# Protein canopy homolog 2 (Cnpy2) in Mus musculus [Q9QXT0] (entries 1 to 221 of 442)

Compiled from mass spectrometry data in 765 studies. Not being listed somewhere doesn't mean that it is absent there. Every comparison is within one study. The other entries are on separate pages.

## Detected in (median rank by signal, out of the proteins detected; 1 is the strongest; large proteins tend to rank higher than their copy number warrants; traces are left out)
- MIN6 cells | rank 210 of 5600 (2 studies, 140 to 270)
- hepatoma cells | rank 270 of 8600 (1 study)
- splenic CD4+ T cells | rank 130 of 1700 (1 study)
- seminal vesicle | rank 78 of 560 (1 study)
- pancreatic islets | rank 250 of 5500 (7 studies, 140 to 640)
- pancreatic beta cells | rank 210 of 2700 (2 studies, 93 to 320)
- mast cells | rank 360 of 6600 (1 study)
- pancreatic cancer organoids | rank 330 of 5100 (1 study)
- Paneth cells | rank 330 of 4600 (1 study)
- Paneth cells (Mus musculus with Salmonella enterica) | rank 350 of 4600 (1 study)
- neocortex | rank 380 of 5100 (1 study)
- adipose tissue | rank 430 of 6500 (1 study)
- peritoneal macrophages | rank 490 of 6800 (1 study)
- pancreas | rank 420 of 4800 (4 studies, 330 to 700)
- pancreatic cancer cells | rank 520 of 7100 (1 study)
- pancreatic epithelial cells | rank 480 of 5400 (1 study)
- calvarial osteoblasts | rank 460 of 4800 (1 study)
- Neuro-2a cells | rank 470 of 5200 (4 studies, 360 to 760)
- small cell lung cancer cells | rank 510 of 5700 (1 study)
- sublingual gland | rank 430 of 3900 (1 study)
- skin fibroblasts | rank 540 of 5400 (1 study)
- neuroblastoma tumor | rank 670 of 8200 (2 studies, 560 to 770)
- astrocytes | rank 630 of 6800 (2 studies, 350 to 900)
- granulosa cells | rank 430 of 3200 (1 study)
- 3T3-L1 adipocytes | rank 420 of 3000 (1 study)
- GT1-7 cells | rank 470 of 3700 (1 study)
- intestinal epithelial cells | rank 660 of 7300 (1 study)
- Hepa 1-6 cells | rank 610 of 6100 (2 studies, 520 to 700)
- colon epithelium (Mus musculus with Citrobacter rodentium) | rank 640 of 6300 (1 study)
- Y1 cells | rank 470 of 3400 (1 study)
- gonadal white adipocytes | rank 700 of 7600 (1 study)
- bEnd.3 cells | rank 590 of 5300 (2 studies, 290 to 880)
- prostate | rank 450 of 3100 (2 studies, 270 to 630)
- renal proximal tubule cells | rank 370 of 2000 (1 study)
- spleen T cells | rank 480 of 3300 (1 study)
- splenic red pulp macrophages | rank 670 of 6400 (1 study)
- large intestine | rank 730 of 7300 (1 study)
- small intestine epithelium | rank 580 of 4200 (2 studies, 490 to 660)
- liver-recruited macrophages | rank 610 of 4600 (1 study)
- mIMCD-3 cells | rank 640 of 5100 (2 studies, 500 to 760)
- epididymal white adipose tissue | rank 630 of 4800 (5 studies, 350 to 2600)
- gonadal adipose tissue | rank 730 of 6400 (1 study)
- intestine | rank 800 of 7600 (3 studies, 340 to 1100)
- cancer-associated fibroblasts | rank 680 of 5500 (1 study)
- hematopoietic stem cells | rank 660 of 5100 (2 studies, 490 to 830)
- MC3T3 cells | rank 200 of 480 (1 study)
- pancreatic ductal adenocarcinoma xenograft (Homo sapiens with Mus musculus) | rank 500 of 2800 (1 study)
- trachea | rank 340 of 1300 (1 study)
- immortalized bone marrow-derived macrophages | rank 630 of 4400 (5 studies, 550 to 1100)
- sperm | rank 620 of 4200 (3 studies, 420 to 660)
- cochlea | rank 350 of 1300 (1 study)
- BV-2 cells | rank 760 of 6000 (5 studies, 700 to 2900)
- brain endothelial cells | rank 640 of 4300 (5 studies, 45 to 1200)
- cortical GFP-negative cells | rank 620 of 3900 (2 studies, 490 to 750)
- embryonic cerebral cortex | rank 780 of 6200 (2 studies, 560 to 1000)
- C2C12 myotubes | rank 610 of 3700 (4 studies, 190 to 820)
- subcutaneous white adipose tissue | rank 780 of 6100 (3 studies, 680 to 910)
- kidney medullary cells | rank 650 of 4200 (1 study)
- fibroblasts | rank 800 of 6400 (2 studies, 730 to 880)
- iKras PDAC cells | rank 730 of 5100 (1 study)
- dorsal root ganglion | rank 900 of 7900 (3 studies, 750 to 950)
- cardiac outflow tract | rank 810 of 6200 (1 study)
- hematopoietic progenitor cells | rank 840 of 6600 (1 study)
- C2C12 myoblasts | rank 430 of 1700 (1 study)
- ovary | rank 860 of 6900 (2 studies, 780 to 940)
- Renca cells | rank 320 of 920 (1 study)
- primary myoblasts | rank 760 of 5000 (2 studies, 600 to 920)
- RAW264.7 cells | rank 750 of 4900 (5 studies, 310 to 1200)
- cortical cultures | rank 560 of 2700 (2 studies, 180 to 940)
- mini-oocytes | rank 840 of 6000 (1 study)
- Hoxb8-derived macrophages | rank 780 of 5100 (2 studies, 550 to 1000)
- stomach | rank 960 of 7700 (3 studies, 940 to 1000)
- microglia | rank 830 of 5600 (10 studies, middle half 730 to 1400)
- lung adenocarcinoma cells | rank 830 of 5500 (1 study)
- BMA3.1A7 cells | rank 850 of 5500 (1 study)
- anterior presomitic mesoderm | rank 1000 of 7500 (1 study)
- abscess interface (Mus musculus with Staphylococcus aureus) | rank 560 of 2200 (1 study)
- thymus | rank 1100 of 7800 (3 studies, 850 to 1100)
- IMG microglial cells | rank 1100 of 7700 (2 studies, 950 to 1200)
- tear fluid | rank 390 of 1100 (1 study)
- C2C12 cells | rank 950 of 6100 (2 studies, 830 to 1100)
- embryonic fibroblasts | rank 860 of 4800 (26 studies, middle half 640 to 1000)
- liver | rank 840 of 4600 (92 studies, middle half 660 to 1100)
- cultured microglia | rank 1000 of 7000 (1 study)
- small intestine | rank 970 of 6000 (2 studies, 800 to 1100)
- NCU10K cells | rank 750 of 3600 (1 study)
- hepatocytes | rank 910 of 5300 (4 studies, 61 to 2600)
- submandibular gland | rank 780 of 3900 (1 study)
- colon epithelial cells | rank 860 of 4700 (5 studies, 420 to 2200)
- somites | rank 1100 of 7500 (1 study)
- reprogrammed hepatocytes | rank 780 of 3800 (1 study)
- femur | rank 770 of 3700 (2 studies, 280 to 1300)
- retinal progenitor cells | rank 870 of 4700 (1 study)
- bone marrow-derived macrophages (Mus musculus with Mycobacterium avium) | rank 590 of 2100 (1 study)
- hippocampal neurons | rank 1100 of 7300 (2 studies, 850 to 1300)
- kidney cortex | rank 530 of 1700 (2 studies, 450 to 610)
- Hoxb8 progenitor cells | rank 890 of 4800 (1 study)
- posterior presomitic mesoderm | rank 1100 of 7400 (1 study)
- peritoneal mast cells | rank 910 of 4700 (1 study)
- pericytes | rank 940 of 5000 (1 study)
- J774A.1 cells | rank 1000 of 5900 (1 study)
- bone marrow-derived dendritic cells | rank 720 of 2900 (2 studies, 610 to 820)
- aorta | rank 810 of 3600 (5 studies, 480 to 1300)
- bone marrow-derived dendritic cells (Mus musculus with Murine coronavirus) | rank 690 of 2600 (1 study)
- cortico-hippocampal neurons | rank 850 of 3800 (1 study)
- leukemia stem cells | rank 1100 of 6100 (2 studies, 880 to 1300)
- paw skin | rank 1200 of 6900 (2 studies, 1100 to 1300)
- neural stem cells | rank 830 of 3600 (4 studies, 650 to 1800)
- dentate gyrus granule cell layer | rank 850 of 3700 (1 study)
- kidney tubules | rank 1100 of 6100 (2 studies, 960 to 1200)
- bone marrow inflammatory monocytes | rank 1200 of 6700 (1 study)
- right atrium | rank 1100 of 5500 (1 study)
- brown adipose tissue | rank 990 of 4600 (9 studies, middle half 840 to 2100)
- alveolar macrophages | rank 920 of 4000 (1 study)
- cortical cultures (Mus musculus with Human alphaherpesvirus 1) | rank 930 of 4100 (1 study)
- RIL-175 cells | rank 640 of 1900 (1 study)
- forebrain excitatory neurons | rank 1000 of 4700 (1 study)
- blood progenitor cells | rank 1300 of 8300 (1 study)
- pluripotent stem cells | rank 1200 of 7000 (1 study)
- cortical neurons (Mus musculus with West Nile virus) | rank 1000 of 4800 (1 study)
- AML12 cells | rank 950 of 4100 (3 studies, 410 to 1600)
- Hoxb8-FL cells | rank 760 of 2600 (1 study)
- gonadal white adipose tissue | rank 490 of 1000 (1 study)
- type II pneumocytes | rank 610 of 1600 (1 study)
- left atrium | rank 1100 of 5500 (1 study)
- bone marrow-derived macrophages | rank 910 of 3600 (13 studies, middle half 820 to 1400)
- quadriceps muscle | rank 990 of 4200 (2 studies, 590 to 1400)
- hippocampal CA pyramidal cell layer | rank 930 of 3800 (1 study)
- CD8+ T cells | rank 1200 of 6600 (13 studies, middle half 1100 to 1800)
- inhibitory forebrain neurons | rank 940 of 3800 (1 study)
- kidney glomerulus | rank 1400 of 8800 (1 study)
- primary hepatocytes | rank 1100 of 4900 (2 studies, 130 to 2100)
- intestinal organoids | rank 1100 of 4600 (3 studies, 830 to 1200)
- podocytes | rank 1200 of 5500 (2 studies, 940 to 1400)
- jejunum | rank 1200 of 5400 (3 studies, 790 to 2400)
- peritoneal exudate cells | rank 1100 of 4700 (1 study)
- spinal cord macrophages | rank 1400 of 8400 (1 study)
- lacrimal gland | rank 600 of 1500 (1 study)
- CD4+ T cells | rank 1300 of 6600 (8 studies, middle half 950 to 1900)
- muscle satellite cells | rank 840 of 2700 (1 study)
- EpH4 cells | rank 690 of 1800 (1 study)
- brainstem | rank 1100 of 5000 (2 studies, 960 to 1300)
- kidney abscess (Mus musculus with Staphylococcus aureus) | rank 750 of 2100 (1 study)
- sciatic nerve | rank 1300 of 6400 (5 studies, 800 to 1500)
- alveolar type 2 cells | rank 1000 of 3700 (1 study)
- mammary tumor cells | rank 870 of 2800 (2 studies, 480 to 1300)
- AML cells | rank 1200 of 5600 (1 study)
- liver sinusoidal endothelial cells | rank 1400 of 6500 (1 study)
- cortical neurons | rank 1200 of 5200 (8 studies, middle half 920 to 1500)
- lymph node fibroblastic reticular cells | rank 890 of 2800 (1 study)
- tenocytes | rank 1300 of 6200 (1 study)
- fetal liver HSPCs | rank 1000 of 3800 (1 study)
- rectus femoris muscle | rank 880 of 2700 (1 study)
- colon | rank 990 of 3300 (12 studies, middle half 870 to 1100)
- pulmonary artery smooth muscle cells | rank 810 of 2200 (1 study)
- back skin dermis | rank 750 of 1900 (1 study)
- embryonic stem cells | rank 1200 of 5000 (25 studies, middle half 1000 to 1900)
- Purkinje cells | rank 920 of 2600 (1 study)
- nucleus accumbens | rank 1300 of 5400 (1 study)
- lung | rank 1300 of 5400 (20 studies, middle half 940 to 1500)
- colonic mucus | rank 700 of 1500 (1 study)
- natural killer cells | rank 1200 of 4600 (2 studies, 390 to 2000)
- NIH-3T3 cells | rank 1200 of 4600 (8 studies, middle half 1100 to 1400)
- activated T cells | rank 870 of 2300 (1 study)
- glomerulus | rank 1200 of 4200 (5 studies, 560 to 2600)
- CGR8 cells | rank 1400 of 6000 (1 study)
- gastruloids | rank 1300 of 5000 (1 study)
- forearm bone | rank 1500 of 6400 (1 study)
- back skin | rank 1100 of 3600 (1 study)
- MEF cells | rank 1300 of 5100 (1 study)
- bone marrow neutrophils | rank 1100 of 3700 (4 studies, 530 to 2300)
- LSK hematopoietic stem and progenitor cells | rank 720 of 1500 (1 study)
- mesangial cells | rank 1100 of 3500 (1 study)
- spinal cord stem cell cultures | rank 1300 of 4900 (1 study)
- thoracic aorta | rank 1700 of 7900 (1 study)
- cecum | rank 1200 of 4200 (1 study)
- muscle stem cells | rank 1400 of 5900 (2 studies, 1000 to 1800)
- kidney | rank 1400 of 5100 (24 studies, middle half 1100 to 1700)
- lineage-negative bone marrow cells | rank 1200 of 4000 (1 study)
- head | rank 1400 of 5800 (1 study)
- calvaria | rank 1300 of 4600 (1 study)
- dentate gyrus | rank 1200 of 3800 (2 studies, 740 to 1600)
- NSC-34 cells | rank 1500 of 6300 (1 study)
- mixed forebrain culture | rank 1100 of 3300 (1 study)
- ear dermis | rank 860 of 2000 (1 study)
- spleen | rank 1600 of 6300 (12 studies, middle half 1500 to 1700)
- intestinal crypts | rank 1200 of 3800 (2 studies, 650 to 1800)
- KPK cells | rank 1200 of 3700 (1 study)
- ileum | rank 790 of 1600 (3 studies, 770 to 2300)
- neural retina | rank 1600 of 6200 (2 studies, 850 to 2300)
- MutuDC cells | rank 1600 of 6400 (1 study)
- blood basophils | rank 1200 of 3700 (1 study)
- T cells | rank 1700 of 6800 (2 studies, 810 to 2500)
- circle of Willis | rank 1300 of 4000 (1 study)
- colon secretory progenitor cells | rank 680 of 1100 (1 study)
- KP-1 cells | rank 1200 of 3600 (1 study)
- cardiac endothelial cells | rank 940 of 2100 (1 study)
- TtT/GF cells | rank 910 of 2000 (1 study)
- pelvis | rank 1600 of 6100 (1 study)
- right ventricle | rank 1400 of 4900 (3 studies, 1400 to 1800)
- colon enterocytes | rank 800 of 1500 (1 study)
- tendon | rank 1300 of 3600 (1 study)
- retina | rank 1300 of 3800 (12 studies, middle half 1100 to 1400)
- lung neutrophils | rank 1300 of 4000 (2 studies, 960 to 1700)
- spermatogonia | rank 1600 of 5900 (2 studies, 1400 to 1800)
- cytotoxic T cells | rank 1700 of 6600 (5 studies, 1500 to 1900)
- pre-B cells | rank 1200 of 3000 (2 studies, 1100 to 1300)
- cortex | rank 1200 of 3400 (4 studies, 1000 to 2300)
- colon absorptive progenitor cells | rank 880 of 1600 (1 study)
- macrophages | rank 1600 of 5500 (2 studies, 880 to 2300)
- cortical thymic epithelial cells | rank 1200 of 2900 (1 study)
- activated CD4+ T cells | rank 1500 of 4600 (2 studies, 1400 to 1500)
- frontal cortex | rank 1600 of 5400 (2 studies, 1500 to 1700)
- Th2 cells | rank 1900 of 7200 (2 studies, 1100 to 2700)
- lens | rank 1200 of 3200 (1 study)
- Pfa1 cells | rank 1400 of 4100 (1 study)
- induced regulatory T cells | rank 1400 of 3800 (1 study)
- preCFU-E bone marrow progenitors | rank 1500 of 4400 (1 study)
- Ba/F3 cells | rank 1600 of 4900 (3 studies, 1600 to 2100)
- soleus muscle | rank 1500 of 4500 (6 studies, 640 to 2400)
- hypothalamus | rank 1600 of 5000 (8 studies, middle half 1100 to 1800)